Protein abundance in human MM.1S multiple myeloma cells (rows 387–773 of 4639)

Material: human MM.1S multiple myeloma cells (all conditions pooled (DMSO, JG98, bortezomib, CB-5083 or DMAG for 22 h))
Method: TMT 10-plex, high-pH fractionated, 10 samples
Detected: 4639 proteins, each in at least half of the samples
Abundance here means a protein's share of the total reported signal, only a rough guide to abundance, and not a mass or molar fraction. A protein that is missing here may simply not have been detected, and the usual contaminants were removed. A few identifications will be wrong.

387. ERP29 Endoplasmic reticulum resident protein 29  0.061%
388. RPS17 Small ribosomal subunit protein eS17  0.06%
389. DBNL Drebrin-like protein  0.06%
390. RBM14 RNA-binding protein 14  0.06%
391. HNRNPAB Heterogeneous nuclear ribonucleoprotein A/B  0.06%
392. PSMC4 26S proteasome regulatory subunit 6B  0.06%
393. SON Protein SON  0.06%
394. PSMD1 26S proteasome non-ATPase regulatory subunit 1  0.059%
395. RPL35A Large ribosomal subunit protein eL33  0.059%
396. GCN1 Stalled ribosome sensor GCN1  0.059%
397. ARCN1 Coatomer subunit delta  0.059%
398. IFI16 Gamma-interferon-inducible protein 16  0.059%
399. PTK2B Protein-tyrosine kinase 2-beta  0.059%
400. EIF2S1 Eukaryotic translation initiation factor 2 subunit 1  0.059%
401. ATP2A2 Sarcoplasmic/endoplasmic reticulum calcium ATPase 2  0.059%
402. ECHS1 Enoyl-CoA hydratase, mitochondrial  0.059%
403. U2AF1 Splicing factor U2AF 35 kDa subunit  0.059%
404. LSP1 Lymphocyte-specific protein 1  0.059%
405. RAD23B UV excision repair protein RAD23 homolog B  0.058%
406. CAND1 Cullin-associated NEDD8-dissociated protein 1  0.058%
407. UGGT1 UDP-glucose:glycoprotein glucosyltransferase 1  0.058%
408. SF3B3 Splicing factor 3B subunit 3  0.058%
409. PSMC1 26S proteasome regulatory subunit 4  0.058%
410. ITGB7 Integrin beta-7  0.058%
411. ATAD3A ATPase family AAA domain-containing protein 3A  0.058%
412. IARS2 Isoleucine--tRNA ligase, mitochondrial  0.057%
413. ACADVL Very long-chain specific acyl-CoA dehydrogenase, mitochondrial  0.057%
414. PTBP1 Polypyrimidine tract-binding protein 1  0.057%
415. TXNL1 Thioredoxin-like protein 1  0.057%
416. RPL21 Large ribosomal subunit protein eL21  0.057%
417. CNDP2 Cytosolic non-specific dipeptidase  0.057%
418. NPEPPS Puromycin-sensitive aminopeptidase  0.057%
419. RPL31 Large ribosomal subunit protein eL31  0.057%
420. GSPT1 Eukaryotic peptide chain release factor GTP-binding subunit ERF3A  0.057%
421. XPO1 Exportin-1  0.056%
422. RPLP2 Large ribosomal subunit protein P2  0.056%
423. COX4I1 Cytochrome c oxidase subunit 4 isoform 1, mitochondrial  0.056%
424. TKFC Triokinase/FMN cyclase  0.056%
425. TXN Thioredoxin  0.056%
426. CSK Tyrosine-protein kinase CSK  0.056%
427. UBTF Nucleolar transcription factor 1  0.056%
428. PSMD6 26S proteasome non-ATPase regulatory subunit 6  0.056%
429. SQOR Sulfide:quinone oxidoreductase, mitochondrial  0.056%
430. CD44 CD44 antigen  0.056%
431. RHOA Transforming protein RhoA  0.056%
432. NOP2 28S rRNA (cytosine(4447)-C(5))-methyltransferase  0.055%
433. SRPRA Signal recognition particle receptor subunit alpha  0.055%
434. RPS8 Small ribosomal subunit protein eS8  0.055%
435. NAT10 RNA cytidine acetyltransferase  0.055%
436. RRP12 RRP12-like protein  0.055%
437. CHCHD3 MICOS complex subunit MIC19  0.055%
438. CYCS Cytochrome c  0.055%
439. VBP1 Prefoldin subunit 3  0.055%
440. MARCKS Myristoylated alanine-rich C-kinase substrate  0.055%
441. HCFC1 Host cell factor 1  0.055%
442. RAB1A Ras-related protein Rab-1A  0.055%
443. RPS18 Small ribosomal subunit protein uS13  0.054%
444. DDB1 DNA damage-binding protein 1  0.054%
445. PRRC2C Protein PRRC2C  0.054%
446. NAA15 N-alpha-acetyltransferase 15, NatA auxiliary subunit  0.054%
447. DDX18 ATP-dependent RNA helicase DDX18  0.054%
448. MYO6 Unconventional myosin-VI  0.054%
449. HSD17B10 3-hydroxyacyl-CoA dehydrogenase type-2  0.054%
450. LASP1 LIM and SH3 domain protein 1  0.054%
451. GDI2 Rab GDP dissociation inhibitor beta  0.054%
452. ADA Adenosine deaminase  0.054%
453. SAMHD1 Deoxynucleoside triphosphate triphosphohydrolase SAMHD1  0.054%
454. YWHAH 14-3-3 protein eta  0.054%
455. PPM1G Protein phosphatase 1G  0.053%
456. PSMD11 26S proteasome non-ATPase regulatory subunit 11  0.053%
457. CORO7 Coronin-7  0.053%
458. PDLIM1 PDZ and LIM domain protein 1  0.053%
459. TIMM44 Mitochondrial import inner membrane translocase subunit TIM44  0.053%
460. PSMA7 Proteasome subunit alpha type-7  0.053%
461. DNMT1 DNA (cytosine-5)-methyltransferase 1  0.053%
462. MAT2A S-adenosylmethionine synthase isoform type-2  0.053%
463. TCEA1 Transcription elongation factor A protein 1  0.053%
464. GSTK1 Glutathione S-transferase kappa 1  0.052%
465. H2BC11 Histone H2B type 1-J  0.052%
466. RCC2 Protein RCC2  0.052%
467. SUPT5H Transcription elongation factor SPT5  0.052%
468. ARHGEF2 Rho guanine nucleotide exchange factor 2  0.051%
469. PDHB Pyruvate dehydrogenase E1 component subunit beta, mitochondrial  0.051%
470. FMNL1 Formin-like protein 1  0.051%
471. SDHB Succinate dehydrogenase [ubiquinone] iron-sulfur subunit, mitochondrial  0.051%
472. AP3B1 AP-3 complex subunit beta-1  0.051%
473. UNC45A Protein unc-45 homolog A  0.051%
474. RPL30 Large ribosomal subunit protein eL30  0.051%
475. CNN2 Calponin-2  0.051%
476. PSPC1 Paraspeckle component 1  0.051%
477. RPL13A Large ribosomal subunit protein uL13  0.05%
478. EIF3C/EIF3CL Eukaryotic translation initiation factor 3 subunit C  0.05%
479. PSMC6 26S proteasome regulatory subunit 10B  0.05%
480. AP2B1 AP-2 complex subunit beta  0.05%
481. SRSF6 Serine/arginine-rich splicing factor 6  0.05%
482. RPL26L1 Ribosomal protein uL24-like  0.05%
483. ACADM Medium-chain specific acyl-CoA dehydrogenase, mitochondrial  0.05%
484. RPS12 Small ribosomal subunit protein eS12  0.05%
485. NSFL1C NSFL1 cofactor p47  0.05%
486. MYL12A/MYL12B Myosin regulatory light chain 12A  0.05%
487. COPG1 Coatomer subunit gamma-1  0.05%
488. TPD52 Tumor protein D52  0.05%
489. QARS1 Glutamine--tRNA ligase  0.05%
490. NASP Nuclear autoantigenic sperm protein  0.05%
491. ALDH18A1 Delta-1-pyrroline-5-carboxylate synthase  0.05%
492. DDX1 ATP-dependent RNA helicase DDX1  0.05%
493. ARPC2 Actin-related protein 2/3 complex subunit 2  0.05%
494. ST13/ST13P5 Hsc70-interacting protein  0.049%
495. RARS1 Arginine--tRNA ligase, cytoplasmic  0.049%
496. ALDH1L2 Mitochondrial 10-formyltetrahydrofolate dehydrogenase  0.049%
497. PCBP2 Poly(rC)-binding protein 2  0.049%
498. SKP1 S-phase kinase-associated protein 1  0.049%
499. PBRM1 Protein polybromo-1  0.049%
500. EIF2S3/EIF2S3B Eukaryotic translation initiation factor 2 subunit 3  0.049%
501. MYO18A Unconventional myosin-XVIIIa  0.049%
502. PRDX2 Peroxiredoxin-2  0.049%
503. SMARCC2 SWI/SNF complex subunit SMARCC2  0.049%
504. CAD Multifunctional protein CAD  0.049%
505. ATP13A1 Endoplasmic reticulum transmembrane helix translocase  0.049%
506. CBX5 Chromobox protein homolog 5  0.049%
507. ME2 NAD-dependent malic enzyme, mitochondrial  0.049%
508. GMPS GMP synthase [glutamine-hydrolyzing]  0.048%
509. HNRNPDL Heterogeneous nuclear ribonucleoprotein D-like  0.048%
510. SMCHD1 Structural maintenance of chromosomes flexible hinge domain-containing protein 1  0.048%
511. ABCF2 ATP-binding cassette sub-family F member 2  0.048%
512. GNAI2 Guanine nucleotide-binding protein G(i) subunit alpha-2  0.048%
513. RPL22 Large ribosomal subunit protein eL22  0.048%
514. AIMP1 Aminoacyl tRNA synthase complex-interacting multifunctional protein 1  0.048%
515. THOP1 Thimet oligopeptidase  0.048%
516. EEF1B2 Elongation factor 1-beta  0.048%
517. CAPZB F-actin-capping protein subunit beta  0.048%
518. RNH1 Ribonuclease inhibitor  0.048%
519. KHDRBS1 KH domain-containing, RNA-binding, signal transduction-associated protein 1  0.048%
520. TPM3 Tropomyosin alpha-3 chain  0.048%
521. CNPY2 Protein canopy homolog 2  0.048%
522. RUVBL1 RuvB-like 1  0.048%
523. TTC1 Tetratricopeptide repeat protein 1  0.048%
524. SAE1 SUMO-activating enzyme subunit 1  0.048%
525. OGDH 2-oxoglutarate dehydrogenase complex component E1  0.048%
526. G3BP1 Ras GTPase-activating protein-binding protein 1  0.048%
527. NARS1 Asparagine--tRNA ligase, cytoplasmic  0.048%
528. PSMA1 Proteasome subunit alpha type-1  0.047%
529. MACROH2A1 Core histone macro-H2A.1  0.047%
530. EIF3J Eukaryotic translation initiation factor 3 subunit J  0.047%
531. TAF15 TATA-binding protein-associated factor 2N  0.047%
532. DNAJB1 DnaJ homolog subfamily B member 1  0.047%
533. RPS21 Small ribosomal subunit protein eS21  0.047%
534. SPCS2 Signal peptidase complex subunit 2  0.047%
535. EIF1AX Eukaryotic translation initiation factor 1A, X-chromosomal  0.047%
536. DCTN1 Dynactin subunit 1  0.047%
537. PRPF6 Pre-mRNA-processing factor 6  0.047%
538. FKBP5 Peptidyl-prolyl cis-trans isomerase FKBP5  0.047%
539. SCP2 Sterol carrier protein 2  0.047%
540. CCDC86 Coiled-coil domain-containing protein 86  0.047%
541. GTF2I General transcription factor II-I  0.047%
542. LMAN1 Protein ERGIC-53  0.047%
543. PFKL ATP-dependent 6-phosphofructokinase, liver type  0.047%
544. FEN1 Flap endonuclease 1  0.047%
545. ARHGAP45 Rho GTPase-activating protein 45  0.046%
546. ATXN2L Ataxin-2-like protein  0.046%
547. RPL12 Large ribosomal subunit protein uL11  0.046%
548. PITPNB Phosphatidylinositol transfer protein beta isoform  0.046%
549. ATP5PF ATP synthase peripheral stalk subunit F6, mitochondrial  0.046%
550. SEPTIN9 Septin-9  0.046%
551. CTPS1 CTP synthase 1  0.046%
552. CLTA Clathrin light chain A  0.046%
553. AIFM1 Apoptosis-inducing factor 1, mitochondrial  0.046%
554. ALDH9A1 4-trimethylaminobutyraldehyde dehydrogenase  0.046%
555. RAP1B/RAP1BL Ras-related protein Rap-1b  0.045%
556. CPSF6 Cleavage and polyadenylation specificity factor subunit 6  0.045%
557. RRP1B Ribosomal RNA processing protein 1 homolog B  0.045%
558. OXCT1 Succinyl-CoA:3-ketoacid coenzyme A transferase 1, mitochondrial  0.045%
559. RACK1 Small ribosomal subunit protein RACK1  0.045%
560. PFKM ATP-dependent 6-phosphofructokinase, muscle type  0.045%
561. PDAP1 28 kDa heat- and acid-stable phosphoprotein  0.045%
562. MRE11 Double-strand break repair protein MRE11  0.045%
563. TCERG1 Transcription elongation regulator 1  0.045%
564. PSMD3 26S proteasome non-ATPase regulatory subunit 3  0.045%
565. FAM120A Constitutive coactivator of PPAR-gamma-like protein 1  0.045%
566. RCC1 Regulator of chromosome condensation  0.045%
567. GATD3 Glutamine amidotransferase-like class 1 domain-containing protein 3, mitochondrial  0.045%
568. CELF2 CUGBP Elav-like family member 2  0.045%
569. LARP1 La-related protein 1  0.045%
570. NDUFV2 NADH dehydrogenase [ubiquinone] flavoprotein 2, mitochondrial  0.045%
571. PCNP PEST proteolytic signal-containing nuclear protein  0.045%
572. RPL27 Large ribosomal subunit protein eL27  0.045%
573. NAMPT Nicotinamide phosphoribosyltransferase  0.044%
574. IRF4 Interferon regulatory factor 4  0.044%
575. SLC1A5 Neutral amino acid transporter B(0)  0.044%
576. MYCBP2 E3 ubiquitin-protein ligase MYCBP2  0.044%
577. VAV1 Proto-oncogene vav  0.044%
578. UQCRC2 Cytochrome b-c1 complex subunit 2, mitochondrial  0.044%
579. RPLP0/RPLP0P6 Large ribosomal subunit protein uL10  0.044%
580. DDX19A ATP-dependent RNA helicase DDX19A  0.044%
581. VDAC2 Non-selective voltage-gated ion channel VDAC2  0.044%
582. PNN Pinin  0.044%
583. NUCB1 Nucleobindin-1  0.044%
584. TRA2B Transformer-2 protein homolog beta  0.044%
585. COPB2 Coatomer subunit beta'  0.044%
586. RPSA Small ribosomal subunit protein uS2  0.044%
587. EML4 Echinoderm microtubule-associated protein-like 4  0.044%
588. ENO2 Gamma-enolase  0.044%
589. RPL32 Large ribosomal subunit protein eL32  0.044%
590. SNRPD2 Small nuclear ribonucleoprotein Sm D2  0.044%
591. RPL23A Large ribosomal subunit protein uL23  0.043%
592. MSH6 DNA mismatch repair protein Msh6  0.043%
593. CPT2 Carnitine O-palmitoyltransferase 2, mitochondrial  0.043%
594. PSMA6 Proteasome subunit alpha type-6  0.043%
595. PSME1 Proteasome activator complex subunit 1  0.043%
596. SF3B2 Splicing factor 3B subunit 2  0.043%
597. ATP5F1E/ATP5F1EP2 ATP synthase F(1) complex subunit epsilon, mitochondrial  0.043%
598. PUF60 Poly(U)-binding-splicing factor PUF60  0.043%
599. MIA3 Transport and Golgi organization protein 1 homolog  0.043%
600. FDPS Farnesyl pyrophosphate synthase  0.043%
601. RPA1 Replication protein A 70 kDa DNA-binding subunit  0.043%
602. UBAP2L Ubiquitin-associated protein 2-like  0.043%
603. AKR1B1 Aldo-keto reductase family 1 member B1  0.043%
604. SNRNP70 U1 small nuclear ribonucleoprotein 70 kDa  0.043%
605. SRSF7 Serine/arginine-rich splicing factor 7  0.043%
606. PGM1 Phosphoglucomutase-1  0.043%
607. UBA2 SUMO-activating enzyme subunit 2  0.042%
608. TOR1AIP1 Torsin-1A-interacting protein 1  0.042%
609. SRSF3 Serine/arginine-rich splicing factor 3  0.042%
610. NOMO2 BOS complex subunit NOMO2  0.042%
611. ALDH1B1 Aldehyde dehydrogenase X, mitochondrial  0.042%
612. UBE2N/UBE2NL Ubiquitin-conjugating enzyme E2 N  0.042%
613. MSH2 DNA mismatch repair protein Msh2  0.042%
614. CSE1L Exportin-2  0.042%
615. RCSD1 CapZ-interacting protein  0.042%
616. STOML2 Stomatin-like protein 2, mitochondrial  0.042%
617. PRDX5 Peroxiredoxin-5, mitochondrial  0.042%
618. FARSB Phenylalanine--tRNA ligase beta subunit  0.042%
619. DNAJB11 DnaJ homolog subfamily B member 11  0.042%
620. LSS Lanosterol synthase  0.042%
621. CAPZA1 F-actin-capping protein subunit alpha-1  0.042%
622. PSME2 Proteasome activator complex subunit 2  0.041%
623. GTPBP4 GTP-binding protein 4  0.041%
624. SMARCA4 SWI/SNF-related matrix-associated actin-dependent regulator of chromatin subfamily A member 4  0.041%
625. PAK2 Serine/threonine-protein kinase PAK 2  0.041%
626. DIAPH1 Protein diaphanous homolog 1  0.041%
627. PRPS1 Ribose-phosphate pyrophosphokinase 1  0.041%
628. G3BP2 Ras GTPase-activating protein-binding protein 2  0.041%
629. FUS RNA-binding protein FUS  0.041%
630. RPS28 Small ribosomal subunit protein eS28  0.041%
631. HADHB Trifunctional enzyme subunit beta, mitochondrial  0.041%
632. PRDX6 Peroxiredoxin-6  0.041%
633. NUP210 Nuclear pore membrane glycoprotein 210  0.041%
634. HINT1 Adenosine 5'-monophosphoramidase HINT1  0.041%
635. ELAVL1 ELAV-like protein 1  0.041%
636. PYCR2 Pyrroline-5-carboxylate reductase 2  0.041%
637. POLR2B DNA-directed RNA polymerase II subunit RPB2  0.041%
638. TSFM Elongation factor Ts, mitochondrial  0.04%
639. MTA2 Metastasis-associated protein MTA2  0.04%
640. CLINT1 Clathrin interactor 1  0.04%
641. MAP2K1 Dual specificity mitogen-activated protein kinase kinase 1  0.04%
642. ETF1 Eukaryotic peptide chain release factor subunit 1  0.04%
643. UQCRC1 Cytochrome b-c1 complex subunit 1, mitochondrial  0.04%
644. MAN2A1 Alpha-mannosidase 2  0.04%
645. PSIP1 PC4 and SFRS1-interacting protein  0.04%
646. ENSA Alpha-endosulfine  0.04%
647. PCYT1A Choline-phosphate cytidylyltransferase A  0.04%
648. GLDC Glycine dehydrogenase (decarboxylating), mitochondrial  0.04%
649. CS Citrate synthase, mitochondrial  0.04%
650. FLII Protein flightless-1 homolog  0.04%
651. IDH3A Isocitrate dehydrogenase [NAD] subunit alpha, mitochondrial  0.04%
652. SSRP1 FACT complex subunit SSRP1  0.04%
653. PSMC5 26S proteasome regulatory subunit 8  0.039%
654. PPIF Peptidyl-prolyl cis-trans isomerase F, mitochondrial  0.039%
655. ACIN1 Apoptotic chromatin condensation inducer in the nucleus  0.039%
656. RANGAP1 Ran GTPase-activating protein 1  0.039%
657. HARS1 Histidine--tRNA ligase, cytoplasmic  0.039%
658. PCP4 Calmodulin regulator protein PCP4  0.039%
659. ARHGAP4 Rho GTPase-activating protein 4  0.039%
660. TPD52L2 Tumor protein D54  0.039%
661. RBBP7 Histone-binding protein RBBP7  0.039%
662. DNAJC8 DnaJ homolog subfamily C member 8  0.039%
663. TRMT10C tRNA methyltransferase 10 homolog C  0.039%
664. GMFG Glia maturation factor gamma  0.039%
665. NDUFAF2 NADH dehydrogenase [ubiquinone] 1 alpha subcomplex assembly factor 2  0.039%
666. GSTP1 Glutathione S-transferase P  0.039%
667. DDX23 Probable ATP-dependent RNA helicase DDX23  0.039%
668. ABCF1 ATP-binding cassette sub-family F member 1  0.039%
669. OGA Protein O-GlcNAcase  0.039%
670. H3C15 Histone H3.2  0.039%
671. SRP72 Signal recognition particle subunit SRP72  0.039%
672. PSMB7 Proteasome subunit beta type-7  0.038%
673. SARNP SAP domain-containing ribonucleoprotein  0.038%
674. PDS5A Sister chromatid cohesion protein PDS5 homolog A  0.038%
675. IQGAP2 Ras GTPase-activating-like protein IQGAP2  0.038%
676. PMPCB Mitochondrial-processing peptidase subunit beta  0.038%
677. DEPTOR DEP domain-containing mTOR-interacting protein  0.038%
678. GNL3 Guanine nucleotide-binding protein-like 3  0.038%
679. PSMC2 26S proteasome regulatory subunit 7  0.038%
680. SNX2 Sorting nexin-2  0.038%
681. SEC31A Protein transport protein Sec31A  0.038%
682. HTATSF1 17S U2 SnRNP complex component HTATSF1  0.038%
683. GRPEL1 GrpE protein homolog 1, mitochondrial  0.038%
684. TNS3 Tensin-3  0.038%
685. RAE1 mRNA export factor RAE1  0.038%
686. ERP44 Endoplasmic reticulum resident protein 44  0.037%
687. UBE2V2 Ubiquitin-conjugating enzyme E2 variant 2  0.037%
688. GOLGB1 Golgin subfamily B member 1  0.037%
689. UBE2M NEDD8-conjugating enzyme Ubc12  0.037%
690. NAPA Alpha-soluble NSF attachment protein  0.037%
691. ARPC3 Actin-related protein 2/3 complex subunit 3  0.037%
692. DDX27 Probable ATP-dependent RNA helicase DDX27  0.037%
693. UPF1 Regulator of nonsense transcripts 1  0.037%
694. TNPO1 Transportin-1  0.037%
695. COPB1 Coatomer subunit beta  0.037%
696. PMPCA Mitochondrial-processing peptidase subunit alpha  0.037%
697. RPL18 Large ribosomal subunit protein eL18  0.037%
698. H1-4 Histone H1.4  0.037%
699. SDF4 45 kDa calcium-binding protein  0.037%
700. ELOB Elongin-B  0.037%
701. SGTA Small glutamine-rich tetratricopeptide repeat-containing protein alpha  0.037%
702. IDH1 Isocitrate dehydrogenase [NADP] cytoplasmic  0.037%
703. RPS14 Small ribosomal subunit protein uS11  0.037%
704. LRRC59 Leucine-rich repeat-containing protein 59  0.037%
705. CSTB Cystatin-B  0.037%
706. SNRPA1 U2 small nuclear ribonucleoprotein A'  0.037%
707. ARID1A AT-rich interactive domain-containing protein 1A  0.036%
708. FTSJ3 pre-rRNA 2'-O-ribose RNA methyltransferase FTSJ3  0.036%
709. LBR Delta(14)-sterol reductase LBR  0.036%
710. RAB11B/RAB11A Ras-related protein Rab-11B  0.036%
711. GFPT1 Glutamine--fructose-6-phosphate aminotransferase [isomerizing] 1  0.036%
712. PNPT1 Polyribonucleotide nucleotidyltransferase 1, mitochondrial  0.036%
713. SRP14 Signal recognition particle 14 kDa protein  0.036%
714. CDK1 Cyclin-dependent kinase 1  0.036%
715. ELAC2 Zinc phosphodiesterase ELAC protein 2  0.036%
716. NDUFA8 NADH dehydrogenase [ubiquinone] 1 alpha subcomplex subunit 8  0.036%
717. PRPF3 U4/U6 small nuclear ribonucleoprotein Prp3  0.036%
718. RPL29 Large ribosomal subunit protein eL29  0.036%
719. ANXA7 Annexin A7  0.036%
720. CDC42 Cell division control protein 42 homolog  0.036%
721. AGK Acylglycerol kinase, mitochondrial  0.036%
722. API5 Apoptosis inhibitor 5  0.036%
723. PRPF40A Pre-mRNA-processing factor 40 homolog A  0.036%
724. TSR1 Pre-rRNA-processing protein TSR1 homolog  0.036%
725. PMM2 Phosphomannomutase 2  0.036%
726. HPRT1 Hypoxanthine-guanine phosphoribosyltransferase  0.036%
727. SEC23B Protein transport protein Sec23B  0.036%
728. FAM3C Protein FAM3C  0.036%
729. SRP68 Signal recognition particle subunit SRP68  0.036%
730. PTGES2 Prostaglandin E synthase 2  0.035%
731. SUCLG1 Succinate--CoA ligase [ADP/GDP-forming] subunit alpha, mitochondrial  0.035%
732. TRIM25 E3 ubiquitin/ISG15 ligase TRIM25  0.035%
733. SLTM SAFB-like transcription modulator  0.035%
734. TMA7 Translation machinery-associated protein 7  0.035%
735. PSMA3 Proteasome subunit alpha type-3  0.035%
736. NSF Vesicle-fusing ATPase  0.035%
737. NUCKS1 Nuclear ubiquitous casein and cyclin-dependent kinase substrate 1  0.035%
738. PSMA5 Proteasome subunit alpha type-5  0.035%
739. MTREX Exosome RNA helicase MTR4  0.035%
740. MRRF Ribosome-recycling factor, mitochondrial  0.035%
741. PPP1CA Serine/threonine-protein phosphatase PP1-alpha catalytic subunit  0.035%
742. SNU13 NHP2-like protein 1  0.035%
743. NUP93 Nuclear pore complex protein Nup93  0.035%
744. RPL15 Large ribosomal subunit protein eL15  0.035%
745. TXNRD1 Thioredoxin reductase 1, cytoplasmic  0.035%
746. PSMA4 Proteasome subunit alpha type-4  0.035%
747. PFAS Phosphoribosylformylglycinamidine synthase  0.035%
748. KIF5B Kinesin-1 heavy chain  0.035%
749. ACTL6A Actin-like protein 6A  0.035%
750. EIF3B Eukaryotic translation initiation factor 3 subunit B  0.035%
751. RBM26 RNA-binding protein 26  0.035%
752. ECPAS Proteasome adapter and scaffold protein ECM29  0.034%
753. SLC25A5 ADP/ATP translocase 2  0.034%
754. RNF20 E3 ubiquitin-protein ligase BRE1A  0.034%
755. KCNAB2 Voltage-gated potassium channel subunit beta-2  0.034%
756. DNM1L Dynamin-1-like protein  0.034%
757. HNRNPA0 Heterogeneous nuclear ribonucleoprotein A0  0.034%
758. MRPL11 Large ribosomal subunit protein uL11m  0.034%
759. ARHGEF1 Rho guanine nucleotide exchange factor 1  0.034%
760. HSPA6 Heat shock 70 kDa protein 6  0.034%
761. RPL19 Large ribosomal subunit protein eL19  0.034%
762. SUCLA2 Succinate--CoA ligase [ADP-forming] subunit beta, mitochondrial  0.034%
763. GGCT Gamma-glutamylcyclotransferase  0.034%
764. RECQL ATP-dependent DNA helicase Q1  0.034%
765. PHF6 PHD finger protein 6  0.034%
766. RPL11 Large ribosomal subunit protein uL5  0.034%
767. RPL14 Large ribosomal subunit protein eL14  0.034%
768. SLC25A3 Solute carrier family 25 member 3  0.034%
769. EIF4G2 Eukaryotic translation initiation factor 4 gamma 2  0.034%
770. SF3A2 Splicing factor 3A subunit 2  0.034%
771. EIF4A3 Eukaryotic initiation factor 4A-III  0.034%
772. AFG3L2 Mitochondrial inner membrane m-AAA protease component AFG3L2  0.034%
773. PPA2 Inorganic pyrophosphatase 2, mitochondrial  0.034%